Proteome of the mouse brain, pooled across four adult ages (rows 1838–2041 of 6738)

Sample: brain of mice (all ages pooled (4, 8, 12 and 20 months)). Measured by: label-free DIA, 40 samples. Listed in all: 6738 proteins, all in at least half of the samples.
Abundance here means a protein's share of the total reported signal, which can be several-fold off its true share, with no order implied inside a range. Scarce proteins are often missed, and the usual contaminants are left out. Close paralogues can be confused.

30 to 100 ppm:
Abcb7 [Q61102]; Abcd3 [P55096]; Ablim1 [Q8K4G5]; Ablim2 [Q8BL65]; Acaa1a [Q921H8]; Acadsb [Q9DBL1]; Aco1 [P28271]; Acot11 [Q8VHQ9]; Actr10 [Q9QZB7]; Agap2 [Q3UHD9]; Aimp1 [P31230]; Akt3 [Q9WUA6]; Aldh3a2 [P47740]; Ank1 [Q02357]; Anp32e [P97822]; Anxa11 [P97384]; Apba1 [B2RUJ5]; Api5 [O35841]; Apool [Q78IK4]; Araf [P04627]; Arcn1 [Q5XJY5]; Arhgef2 [Q60875]; Asap1 [Q9QWY8].
Atg3 [Q9CPX6]; Bri3bp [Q8BXV2]; Brsk1 [Q5RJI5]; Bub3 [Q9WVA3]; Bzw1 [Q9CQC6]; C1qa [P98086]; Cacna2d2 [Q6PHS9]; Cacng3 [Q9JJV5]; Capza1 [P47753]; Cat [P24270]; Cbx3 [P23198]; Cdh11 [P55288]; Chmp3 [Q9CQ10]; Cisd2 [Q9CQB5]; Clvs1 [Q9D4C9]; Cmpk2 [Q3U5Q7]; Cnn3 [Q9DAW9]; Comt [O88587]; Copb2 [O55029]; Cpne5 [Q8JZW4]; Cpsf6 [Q6NVF9]; Csnk2a2 [O54833]; Cul2 [Q9D4H8].
Cygb [Q9CX80]; Dctn6 [Q9WUB4]; Ddah2 [Q99LD8]; Ddx17 [Q501J6]; Ddx46 [Q569Z5]; Denr [Q9CQJ6]; Dgkz [Q80UP3]; Dmwd [Q08274]; Dnajb2 [Q9QYI5]; Dock3 [Q8CIQ7]; Efr3b [Q6ZQ18]; Eif3e [P60229]; Eif3g [Q9Z1D1]; Eif4a3 [Q91VC3]; Eif4g3 [Q80XI3]; Eif5 [P59325]; Eipr1 [Q8K0G5]; Elavl3 [Q60900]; Emb [P21995]; Enah [Q03173]; Ephx1 [Q9D379]; Ephx2 [P34914]; Epm2aip1 [Q8VEH5].
Esyt1 [Q3U7R1]; Etl4 [D3Z781]; Fabp7 [P51880]; Fam171a2 [A2A699]; Fam177a1 [Q8BR63]; Fam241b [Q9D882]; Fbxl16 [A2RT62]; Fgf1 [P61148]; Fsd1 [Q7TPM6]; Fxr1 [Q61584]; Gaa [P70699]; Gabbr1 [Q9WV18]; Gabrb3 [P63080]; Gart [Q64737]; Gde1 [Q9JL56]; Get4 [Q9D1H7]; Gng10 [Q9CXP8]; Gnpda2 [Q9CRC9]; Gorasp2 [Q99JX3]; Grid2 [Q61625]; Gstk1 [Q9DCM2]; Hdac2 [P70288]; Hibch [Q8QZS1].
Hmga1 [P17095]; Hmgcs1 [Q8JZK9]; Hmgn2 [P09602]; Hmox2 [O70252]; Hnmt [Q91VF2]; Homer3 [Q99JP6]; Hsd17b8 [P50171]; Hsdl1 [Q8BTX9]; Huwe1 [Q7TMY8]; Ilvbl [Q8BU33]; Ist1 [Q9CX00]; Itsn1 [Q9Z0R4]; Kars1 [Q99MN1]; Kcnd2 [Q9Z0V2]; Kcnma1 [Q08460]; Lactb [Q9EP89]; Lamp1 [P11438]; Lamtor2 [Q9JHS3]; Llgl1 [Q80Y17]; Lman2 [Q9DBH5]; Lrrc47 [Q505F5]; Magoh/Magohb [P61327]; Map7d2 [A2AG50].
Mapk8ip3 [Q9ESN9]; Mff [Q6PCP5]; Mlec [Q6ZQI3]; Mpp1 [P70290]; Mtfp1 [Q9CRB8]; Mthfd1l [Q3V3R1]; Mtmr1 [Q9Z2C4]; Myo1d [Q5SYD0]; Naga [Q9QWR8]; Nans [Q99J77]; Nck1 [Q99M51]; Nol3 [Q9D1X0]; Nucb1 [Q02819]; Nudt21 [Q9CQF3]; Paip1 [Q8VE62]; Pak2 [Q8CIN4]; Pcyt2 [Q922E4]; Pde6d [O55057]; Pdia4 [P08003]; Pitpnm1 [O35954]; Plekha5 [E9Q6H8]; Plppr4 [Q7TME0]; Ppif [Q99KR7].
Ppil1 [Q9D0W5]; Ppp1r9a [Q7TN74]; Prrt3 [Q6PE13]; Psmd5 [Q8BJY1]; Ptbp2 [Q91Z31]; Ptgr3 [Q8BGC4]; Ptpn9 [O35239]; Pycr2 [Q922Q4]; Pycr3 [Q9DCC4]; Q8C3W1 (Uncharacterized protein C1orf198 homolog); Rab4a [P56371]; Rapgef4 [Q9EQZ6]; Rbfox2 [Q8BP71]; Rhot2 [Q8JZN7]; Rnf7 [Q9WTZ1]; Rpl37a [P61514]; Rraga [Q80X95]; Rras2 [P62071]; S100a6 [P14069]; Sae1 [Q9R1T2]; Selenom [Q8VHC3]; Sf3b2 [Q3UJB0]; Sf3b3 [Q921M3].
Shank1 [D3YZU1]; Slc25a13 [Q9QXX4]; Slc25a20 [Q9Z2Z6]; Slc30a1 [Q60738]; Sms [P97355]; Snrpa [Q62189]; Snrpf [P62307]; Snu13 [Q9D0T1]; Ssr1 [Q9CY50]; Ssr4 [Q62186]; Stoml2 [Q99JB2]; Strn3 [Q9ERG2]; Strn4 [P58404]; Stt3a [P46978]; Suclg2 [Q9Z2I8]; Sumo1 [P63166]; Tcea1 [P10711]; Tecpr1 [Q80VP0]; Tmco1 [Q921L3]; Tmed9 [Q99KF1]; Tmem126a [Q9D8Y1]; Tmem256 [Q5F285]; Tmem35a [Q9D328].
Tom1 [O88746]; Tpd52 [Q62393]; Trio [Q0KL02]; Ttc7b [E9Q6P5]; Ttr [P07309]; Tubb6 [Q922F4]; Txndc12 [Q9CQU0]; U2af2 [P26369]; Uba2 [Q9Z1F9]; Uba3 [Q8C878]; Ube2v1 [Q9CZY3]; Upf1 [Q9EPU0]; Vars1 [Q9Z1Q9]; Vps45 [P97390]; Vwa5a [Q99KC8]; Wasf3 [Q8VHI6]; Washc2 [Q6PGL7]; Wipf3 [P0C7L0]; Xpo1 [Q6P5F9]; Yy1 [Q00899].